BIT61 (Target of rapamycin complex 2 subunit BIT61), Saccharomyces cerevisiae [P47041]

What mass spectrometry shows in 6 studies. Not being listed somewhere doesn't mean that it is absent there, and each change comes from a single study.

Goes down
- chromatin fraction of alpha-factor G1-arrested Saccharomyces cerevisiae cells | Zeocin vs untreated, in wild-type cells | 1.5× (n=3)

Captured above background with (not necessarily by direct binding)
- streptavidin pull-downs from Saccharomyces cerevisiae cells overexpressing Pex3 under the TEF1 promoter, grown in YPAD with biotin | Pex3-TurboID pull-down vs control without TurboID, both with 100 µM biotin for 3 h | quantified only in Pex3-TurboID (n=3)

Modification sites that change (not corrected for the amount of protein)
- S139 phosphorylation (P47041): Saccharomyces cerevisiae cells grown in SD medium | 8 days of starvation vs exponential growth, both untreated | 2.6× lower (n=3)
- S144 phosphorylation (P47041): Saccharomyces cerevisiae cells grown in SD medium | 8 days of starvation vs exponential growth, both untreated | quantified only in exponential untreated (n=3)
- S144 phosphorylation (P47041): Saccharomyces cerevisiae BY4741 cells | starvation vs exponential growth | 5.6× lower (n=2)
- S155 phosphorylation (P47041): Saccharomyces cerevisiae wild-type cells grown in synthetic dextrose complete medium | nitrogen starvation vs exponential growth, wild type | 1.7× higher (n=6)
- S164 phosphorylation (P47041): Saccharomyces cerevisiae cells grown in synthetic dextrose complete medium | rapamycin for 1 h vs untreated, in npr1 deletion cells | 1.7× lower (n=3)
- S164 phosphorylation (P47041): Saccharomyces cerevisiae wild-type cells grown in synthetic dextrose complete medium | nitrogen starvation vs exponential growth, wild type | 1.6× lower (n=6)
- S59 phosphorylation (P47041): Saccharomyces cerevisiae BY4741 cells | starvation vs exponential growth | quantified only in Exponential (n=2)
- S71 phosphorylation (P47041): Saccharomyces cerevisiae wild-type cells grown in synthetic dextrose complete medium | nitrogen starvation vs exponential growth, wild type | 1.8× higher (n=6)
- T153 phosphorylation (P47041): Saccharomyces cerevisiae wild-type cells grown in synthetic dextrose complete medium | nitrogen starvation vs exponential growth, wild type | 1.6× lower (n=6)